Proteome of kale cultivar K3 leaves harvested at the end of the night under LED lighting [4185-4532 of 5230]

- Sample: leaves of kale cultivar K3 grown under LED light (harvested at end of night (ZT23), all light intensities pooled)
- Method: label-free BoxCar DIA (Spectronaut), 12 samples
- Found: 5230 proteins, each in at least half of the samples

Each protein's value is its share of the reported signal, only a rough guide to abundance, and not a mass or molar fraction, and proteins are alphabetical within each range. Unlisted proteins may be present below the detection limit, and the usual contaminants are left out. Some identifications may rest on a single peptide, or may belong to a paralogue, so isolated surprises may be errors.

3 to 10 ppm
Complex1_30kDa domain-containing protein (11271773); Light-regulated protein (A0A0D2ZPF5); TLDc domain-containing protein (A0A0D2ZPT6); Cysteine protease inhibitor WSCP-like (A0A0D2ZQT1); CRM domain-containing protein (A0A0D2ZRH2); Neprosin PEP catalytic domain-containing protein (A0A0D2ZRV0); Delta(3)-Delta(2)-enoyl-CoA isomerase (A0A0D2ZRY9); RAB6-interacting golgin (A0A0D2ZSG6); Uncharacterized protein (A0A0D2ZSU7); Non-specific serine/threonine protein kinase (A0A0D2ZTG3); Serine carboxypeptidase S28 family protein (A0A0D2ZUX6); Receptor-like serine/threonine-protein kinase (A0A0D2ZVD2); FBA_1 domain-containing protein (A0A0D2ZVU2); Pyruvate kinase (A0A0D2ZW76); alanine--glyoxylate transaminase (A0A0D3A0Z6); Amino-acid N-acetyltransferase (A0A0D3A172); P-type ATPase A domain-containing protein (A0A0D3A1B3); PlsC domain-containing protein (A0A0D3A1T6); CNNM transmembrane domain-containing protein (A0A0D3A266); Lactamase_B domain-containing protein (A0A0D3A277); Protein phosphatase (A0A0D3A282); non-specific serine/threonine protein kinase (A0A0D3A2C0); Uncharacterized protein (A0A0D3A2F6); Protein kinase domain-containing protein (A0A0D3A2N6); diacylglycerol kinase (A0A0D3A355).
Uncharacterized protein (A0A0D3A3P1); Photosystem II reaction center Psb28 protein (A0A0D3A3Q9); START domain-containing protein (A0A0D3A498); MORF/ORRM1/DAG-like MORF domain-containing protein (A0A0D3A4J4); Peroxidase (A0A0D3A512); Cellulose synthase-like protein G3 (A0A0D3A5S8); TOG domain-containing protein (A0A0D3A6T9); Uncharacterized protein (A0A0D3A7Q2); Sinigrinase (A0A0D3A833); Rhodanese domain-containing protein (A0A0D3A8L2); RNA helicase (A0A0D3AA87); Dynamin-type G domain-containing protein (A0A0D3AAC2); Cleavage and polyadenylation specificity factor subunit 3-I (A0A0D3AAJ3); FYVE-type domain-containing protein (A0A0D3AAT2); Protein TIC 22-like, chloroplastic (A0A0D3AB32); Kinesin motor domain-containing protein (A0A0D3AB35); Protein kinase domain-containing protein (A0A0D3AB36); Uncharacterized protein (A0A0D3ABE7); Dynamin-type G domain-containing protein (A0A0D3AC42); Single-stranded DNA-binding protein (A0A0D3ACJ2); Uncharacterized protein (A0A0D3ACV4); PdxS/SNZ N-terminal domain-containing protein (A0A0D3AD82); CTLH domain-containing protein (A0A0D3AD99); MBD domain-containing protein (A0A0D3ADA6); Uncharacterized protein (A0A0D3ADB9).
Protein Iojap, chloroplastic (A0A0D3AE41); Peptidase A1 domain-containing protein (A0A0D3AE66); LRRNT_2 domain-containing protein (A0A0D3AEI8); Translation initiation factor eIF2B subunit beta (A0A0D3AF64); NADH dehydrogenase [ubiquinone] 1 alpha subcomplex subunit 12 (A0A0D3AFW5); Importin N-terminal domain-containing protein (A0A0D3AHX9); Uncharacterized protein (A0A0D3AIF6); GRAM domain-containing protein (A0A0D3AIT1); LUC7 related protein (A0A0D3AJI9); Protein phosphatase 1 regulatory subunit 7 (A0A0D3AJZ7); L-ascorbate oxidase (A0A0D3AKB5); NPL domain-containing protein (A0A0D3AKJ8); DEK_C domain-containing protein (A0A0D3ALW2); Microtubule-associated protein MAP65-1a (A0A0D3ALZ8); SLH domain-containing protein (A0A0D3AMS4); C2 NT-type domain-containing protein (A0A0D3AMT9); Uncharacterized protein (A0A0D3AN26); Glucan endo-1,3-beta-D-glucosidase (A0A0D3ANC0); WIT1/2 N-terminal helical bundle domain-containing protein (A0A0D3AP44); PMEI domain-containing protein (A0A0D3AST0); Tr-type G domain-containing protein (A0A0D3AT28); Actin-related protein 9 (A0A0D3ATS6); Pectinesterase (A0A0D3AUY9); Auxin efflux carrier component (A0A0D3AV66); Knot1 domain-containing protein (A0A0D3AVE4).
C3H1-type domain-containing protein (A0A0D3AVF1); acetyl-CoA C-acyltransferase (A0A0D3AWY9); Protein MON2 homolog (A0A0D3AX65); Protein kinase domain-containing protein (A0A0D3AXF9); Pept_C1 domain-containing protein (A0A0D3AZ77); PRA1 family protein (A0A0D3AZ98); 3-oxoacyl-[acyl-carrier-protein] reductase (A0A0D3AZR8); Exocyst complex component Sec10 (A0A0D3B0U2); Protein RETICULATA-RELATED 4, chloroplastic (A0A0D3B0V2); Pescadillo homolog (A0A0D3B152); Chlororespiratory reduction 42 (A0A0D3B264); Mitochondrial outer membrane protein porin 4 (A0A0D3B2Z9); DUF7725 domain-containing protein (A0A0D3B3M3); RRM domain-containing protein (A0A0D3B3R0); NAB domain-containing protein (A0A0D3B489); Glycine cleavage system H protein (A0A0D3B4Z1); Protein MOR1 (A0A0D3B512); Sucrose-phosphate phosphatase (A0A0D3B530); Ethanolamine-phosphate cytidylyltransferase (A0A0D3B5P5); MIF4G domain-containing protein (A0A0D3B5U7); BZIP domain-containing protein (A0A0D3B632); Cysteine proteinase inhibitor (A0A0D3B649); TFIIB-type domain-containing protein (A0A0D3B696); BTB domain-containing protein (A0A0D3B6Y9); Beta-galactosidase (A0A0D3B7A1).
DUF4110 domain-containing protein (A0A0D3B7Q6); NAC-A/B domain-containing protein (A0A0D3B801); Uncharacterized protein (A0A0D3B8G4); AAA domain-containing protein (A0A0D3B8T4); DNA replication licensing factor MCM7 (A0A0D3B8W3); BHLH domain-containing protein (A0A0D3B969); Non-specific serine/threonine protein kinase (A0A0D3B9B5); Cytochrome P450 (A0A0D3B9J2); WD_REPEATS_REGION domain-containing protein (A0A0D3B9R4); DUF7894 domain-containing protein (A0A0D3BA76); ATP-grasp domain-containing protein (A0A0D3BAI0); ML domain-containing protein (A0A0D3BAU2); Protein kinase domain-containing protein (A0A0D3BBK0); Rapid alkalinization factor (A0A0D3BBN4); Endoplasmic reticulum transmembrane protein (A0A0D3BBW1); Rhodanese domain-containing protein (A0A0D3BDA2); tRNA uridine 5-carboxymethylaminomethyl modification enzyme C-terminal subdomain domain-containing protein (A0A0D3BDL1); SEC1 family transport protein SLY1 (A0A0D3BEE4); Small nuclear ribonucleoprotein E (A0A0D3BEI7); Serine carboxypeptidase S28 family protein (A0A0D3BEN1); Uncharacterized protein (A0A0D3BFU2); Signal recognition particle subunit SRP68 (A0A0D3BFY2); Carboxypeptidase (A0A0D3BGP7); Peptidylprolyl isomerase (A0A0D3BGS7); SEC7 domain-containing protein (A0A0D3BH14).
FAS1 domain-containing protein (A0A0D3BHJ0); Subtilisin-like protease (A0A0D3BHN2); Uncharacterized protein (A0A0D3BHW7); DFDF domain-containing protein (A0A0D3BI34); Ribosome assembly factor mrt4 (A0A0D3BI75); THO complex subunit 2 (A0A0D3BI87); Protein kinase domain-containing protein (A0A0D3BIM9); 60S ribosomal protein L44 (A0A0D3BJ55); Amino_oxidase domain-containing protein (A0A0D3BJ64); SAP domain-containing protein (A0A0D3BJI6); TPR_REGION domain-containing protein (A0A0D3BJK8); Uncharacterized protein (A0A0D3BKK9); PSP domain-containing protein (A0A0D3BKP7); O-methyltransferase domain-containing protein (A0A0D3BL69); VID27 domain-containing protein (A0A0D3BLN6); Eukaryotic translation initiation factor 3 subunit K (A0A0D3BLP2); Protein arginine N-methyltransferase (A0A0D3BM28); Plasma membrane ATPase (A0A0D3BM82); Tubulin alpha chain (A0A0D3BME0); Lipase_GDSL domain-containing protein (A0A0D3BN07); Foie-gras_1 domain-containing protein (A0A0D3BNF0); Fiber protein Fb11 (A0A0D3BNS4); Import inner membrane translocase subunit (A0A0D3BNZ2); Uncharacterized protein (A0A0D3BPI0); WD_REPEATS_REGION domain-containing protein (A0A0D3BPM2).
Neprosin PEP catalytic domain-containing protein (A0A0D3BPQ7); Histone deacetylase complex subunit SAP18 (A0A0D3BQ55); DAGKc domain-containing protein (A0A0D3BQ94); Peroxisomal nicotinamide adenine dinucleotide carrier (A0A0D3BQE4); UVR domain-containing protein (A0A0D3BQN5); Non-green plastid inner envelope membrane protein (A0A0D3BQU0); Vacuolar cation/proton exchanger (A0A0D3BQZ7); MADS-box domain-containing protein (A0A0D3BR48); ABC-type xenobiotic transporter (A0A0D3BS22); Methyltransf_11 domain-containing protein (A0A0D3BS39); acetyl-CoA C-acyltransferase (A0A0D3BSK2); Glycosyltransferase (A0A0D3BTR5); Phosphopyruvate hydratase (A0A0D3BTT6); 3-oxoacyl-[acyl-carrier-protein] reductase (A0A0D3BTV8); Uncharacterized protein (A0A0D3BUK5); Uncharacterized protein (A0A0D3BVI2); Mitochondrial transcription termination factor family protein (A0A0D3BVK8); Sinigrinase (A0A0D3BWQ7); Aquaporin SIP2-1 (A0A0D3BXE9); Uncharacterized protein (A0A0D3BYG2); Cytochrome P450 CYP83A1 (A0A0D3BYX6); Acyl-[acyl-carrier-protein] hydrolase (A0A0D3BZ32); Uncharacterized protein (A0A0D3BZ53); Calponin-homology (CH) domain-containing protein (A0A0D3BZ74); Protein kinase domain-containing protein (A0A0D3BZ99).
NAB domain-containing protein (A0A0D3C0L4); Uncharacterized protein (A0A0D3C0M8); Serine carboxypeptidase S28 family protein (A0A0D3C1Q4); Osmotin-like protein (A0A0D3C2Q0); glutathione transferase (A0A0D3C2V7); DNA-directed RNA polymerase (A0A0D3C385); AT-hook motif nuclear-localized protein (A0A0D3C3Z0); Carboxypeptidase (A0A0D3C4E8); Ureidoglycolate hydrolase (A0A0D3C4F1); 1,4-alpha-glucan branching enzyme (A0A0D3C4K5); WD_REPEATS_REGION domain-containing protein (A0A0D3C5N1); Non-specific serine/threonine protein kinase (A0A0D3C6Z9); EXPERA domain-containing protein (A0A0D3C7R5); Photosystem II D1 processing protein PSB27-H2, chloroplastic (A0A0D3C7T9); Uncharacterized protein (A0A0D3C7U9); Superoxide dismutase (A0A0D3C8L3); Uncharacterized protein (A0A0D3C8Q2); RING-type domain-containing protein (A0A0D3C9M1); Protein HGH1 homolog (A0A0D3CA26); Alpha-ketoglutarate-dependent dioxygenase AlkB-like domain-containing protein (A0A0D3CA81); Mitochondrial glycoprotein family protein (A0A0D3CAM6); Protein kinase domain-containing protein (A0A0D3CB52); EF-hand domain-containing protein (A0A0D3CB55); VWFA domain-containing protein (A0A0D3CBF3); Protein MULTIPLE CHLOROPLAST DIVISION SITE 1 (A0A0D3CBV9).
Methyltransf_11 domain-containing protein (A0A0D3CCI5); CULLIN_2 domain-containing protein (A0A0D3CDG6); Uncharacterized protein (A0A0D3CEJ2); Conserved oligomeric Golgi complex subunit 6 (A0A0D3CF83); Serine/threonine-protein kinase TOR (A0A0D3CFY2); DUF5311 domain-containing protein (A0A0D3CGK5); Endoplasmic reticulum vesicle transporter C-terminal domain-containing protein (A0A0D3CHA2); Serine/threonine protein phosphatase 2A regulatory subunit (A0A0D3CHH9); CitMHS domain-containing protein (A0A0D3CIF9); 30S ribosomal protein S17, chloroplastic (A0A0D3CIP0); Histone deacetylase (A0A0D3CIV0); CG-1 domain-containing protein (A0A0D3CJG5); NB-ARC domain-containing protein (A0A0D3CK81); YTH domain-containing protein (A0A0D3CKQ7); C3H1-type domain-containing protein (A0A0D3CKU3); t-SNARE coiled-coil homology domain-containing protein (A0A0D3CL24); Uncharacterized protein (A0A0D3CLN6); Carboxypeptidase (A0A0D3CLX0); Procollagen-proline 4-dioxygenase (A0A0D3CMD1); Pentacotripeptide-repeat region of PRORP domain-containing protein (A0A0D3CMR9); ATP-diphosphatase (A0A0D3CMW1); CCT-theta (A0A0D3CMX0); Aminopeptidase (A0A0D3CNB0); CRM domain-containing protein (A0A0D3CNE6); Uncharacterized protein (A0A0D3CNQ5).
YTH domain-containing protein (A0A0D3CP29); Trafficking protein particle complex subunit (A0A0D3CPY0); RWD domain-containing protein (A0A0D3CRK2); RING-type domain-containing protein (A0A0D3CTT0); GATA-type transcription activator N-terminal domain-containing protein (A0A0D3CU36); MSP domain-containing protein (A0A0D3CV10); EB_dh domain-containing protein (A0A0D3CVC6); CP12 domain-containing protein (A0A0D3CVC8); OBG-type G domain-containing protein (A0A0D3CVQ1); TPR_MLP1_2 domain-containing protein (A0A0D3CVU3); O-methyltransferase domain-containing protein (A0A0D3CWA9); Glyco_transf_20 domain-containing protein (A0A0D3CXX9); Glycerophosphodiester phosphodiesterase (A0A0D3CY53); Protein PLASTID MOVEMENT IMPAIRED 2 (A0A0D3CYH7); Bet_v_1 domain-containing protein (A0A0D3CZP9); CTLH domain-containing protein (A0A0D3D0F7); Glycerophosphodiester phosphodiesterase (A0A0D3D0L1); RRM domain-containing protein (A0A0D3D1J5); Tim44 domain-containing protein (A0A0D3D291); Uncharacterized protein (A0A0D3D391); AP complex subunit sigma (A0A0D3D3F8); LysM domain-containing protein (A0A0D3D3J6); Vacuolar protein sorting-associated protein 11 homolog (A0A0D3D4G4); NTF2 domain-containing protein (A0A0D3D4U5); Cation chloride cotransporter (A0A0D3D5S9).
Ubiquitin-fold modifier-conjugating enzyme 1 (A0A0D3D6F1); Expansin (A0A0D3D7V2); Uncharacterized protein (A0A0D3D7Z9); Uncharacterized protein (A0A0D3D8R7); HTH La-type RNA-binding domain-containing protein (A0A0D3D9F8); PB1 domain-containing protein (A0A0D3DA01); Abhydrolase_3 domain-containing protein (A0A0D3DAN2); Protein CHUP1, chloroplastic (A0A0D3DAT8); KIX_2 domain-containing protein (A0A0D3DBK8); Uncharacterized protein (A0A0D3DCF2); Uncharacterized protein (A0A0D3DCH7); AMP-dependent synthetase/ligase domain-containing protein (A0A0D3DDE6); FG-GAP repeat-containing protein (A0A0D3DDX3); Cupin_2 domain-containing protein (A0A0D3DEJ0); Pre-mRNA cleavage factor Im 25 kDa subunit (A0A0D3DG40); Protein kinase domain-containing protein (A0A0D3DG73); Thioredoxin domain-containing protein (A0A0D3DGC7); 3-hydroxyacyl-CoA dehydrogenase (A0A0D3DGP8); Glutamine amidotransferase type-1 domain-containing protein (A0A0D3DH09); Phytocyanin domain-containing protein (A0A0D3DH95); Aldo_ket_red domain-containing protein (A0A0D3DHI3); TPR_REGION domain-containing protein (A0A0D3DIC1); Peroxidase (A0A0D3DIZ3); 3-hydroxyisobutyryl-CoA hydrolase (A0A0D3DJ62); Protein kinase domain-containing protein (A0A0D3DJQ4).
Protein DCL, chloroplastic (A0A0D3DK61); Uncharacterized protein (A0A0D3DKF2); Chloride channel protein (A0A0D3DL43); Glycosyltransferase (A0A0D3DLP8); MFS domain-containing protein (A0A0D3DLR3); Beta-amylase (A0A0D3DLY1); 3-oxoacyl-[acyl-carrier-protein] reductase (A0A0D3DNW4); Uncharacterized protein (A0A0D3DP87); Factor of DNA methylation 1-5/IDN2 domain-containing protein (A0A0D3DRG1); AB hydrolase-1 domain-containing protein (A0A0D3DS11); Uncharacterized protein (A0A0D3DS79); Uncharacterized protein (A0A0D3DSL4); NYN domain-containing protein (A0A0D3DSR4); Diphosphomevalonate decarboxylase (A0A0D3DSZ4); RING-type domain-containing protein (A0A0D3DT03); Endo/exonuclease/phosphatase domain-containing protein (A0A0D3DU70); Chlorophyll a-b binding protein, chloroplastic (A0A0D3DUU9); Cytochrome b6-f complex subunit 7 (A0A0D3DVB8); Guanine nucleotide-binding protein alpha subunit (A0A0D3DVC9); DUF2012 domain-containing protein (A0A0D3DVH2); Eukaryotic translation initiation factor 3 subunit B (A0A0D3DVK7); Cytochrome P450 (A0A0D3DVP7); 3-oxoacyl-[acyl-carrier-protein] reductase (A0A0D3DVW4); Inositol-3-phosphate synthase (A0A0D3DW25); J domain-containing protein (A0A0D3DWM3).
Intu_longin_1 domain-containing protein (A0A0D3DX19); MBD domain-containing protein (A0A0D3DX63); LRRNT_2 domain-containing protein (A0A0D3DXC5); Uncharacterized protein (A0A0D3DXU2); Superoxide dismutase (A0A0D3DYD4); Glycosyltransferase (A0A0D3DYM6); Prolycopene isomerase (A0A0D3DYP6); HMA domain-containing protein (A0A0D3DZE3); Light-regulated protein (A0A0D3E0E6); Peroxidase (A0A0D3E0I8); Stress regulated protein (A0A0D3E127); PKS_ER domain-containing protein (A0A0D3E1R0); Uncharacterized protein (A0A0D3E1R8); RCC1-like domain-containing protein (A0A0D3E235); Protein BOLA2 (A0A0D3E276); Uncharacterized protein (A0A0D3E2E4); Dolichyl-diphosphooligosaccharide--protein glycosyltransferase 48 kDa subunit (A0A0D3E2M6); Maf-like protein (A0A0D3E2P0); Polyprenol reductase (A0A0D3E316); Glyco_transf_20 domain-containing protein (A0A0D3E379); Phosphoribulokinase/uridine kinase domain-containing protein (A0A0D3E380); AMP-binding domain-containing protein (A0A0D3E449); J domain-containing protein (A0A0D3E4M7); Uncharacterized protein (A0A0D3E554); Aldo_ket_red domain-containing protein (A0A0D3E5A0).
Phosphatidylinositol 3-kinase (A0A0D3E5C0); Epimerase domain-containing protein (A0A0D3E639); Signal peptide peptidase (A0A0D3E7M3); Dihydrolipoamide acetyltransferase component of pyruvate dehydrogenase complex (A0A0D3E7X8); Ferredoxin--NADP reductase, chloroplastic (A0A0D3E801); RCK N-terminal domain-containing protein (A0A0D3E864); CN hydrolase domain-containing protein (A0A0D3E8L4); Photolyase/cryptochrome alpha/beta domain-containing protein (A0A0D3E8M6); FAD-binding FR-type domain-containing protein (A0A0D3E9J5); Exo84_C domain-containing protein (A0A0D3E9J9); Quinolinate synthase (A0A0D3E9Q0); Glucose-6-phosphate 1-epimerase (A0A0D3EC36); Uncharacterized protein (A0A0D3ECG2); Non-specific serine/threonine protein kinase (A0A0D3EDI4); RRM domain-containing protein (A0A0D3EE27); anthranilate phosphoribosyltransferase (A0A0D3EEK5); Low-density receptor-like protein (A0A0D3EEZ6); Conserved oligomeric Golgi complex subunit 1 (A0A0D3EF26); NAC-A/B domain-containing protein (A0A0D3EFN8); Homeobox domain-containing protein (A0A0D3EG96); Uncharacterized protein (A0A0D3EGR9); 3-oxoacyl-[acyl-carrier-protein] reductase (A0A0D3EHG7); E3 ubiquitin-protein ligase (A0A0D3EIC7).